# orf19.5597.1, ATP synthase subunit epsilon, mitochondrial, Candida albicans

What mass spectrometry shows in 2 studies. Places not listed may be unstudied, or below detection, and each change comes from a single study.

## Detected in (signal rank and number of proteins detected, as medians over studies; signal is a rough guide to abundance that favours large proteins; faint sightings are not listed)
  bone marrow-derived macrophages (Mus musculus with Candida albicans)  #1500 of 9300 (1 study)
  cultured cells  #970 of 3300 (1 study)

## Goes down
  Candida albicans SC5314 cells; Spider medium vs YNB minimal medium: 2.5-fold (n=4)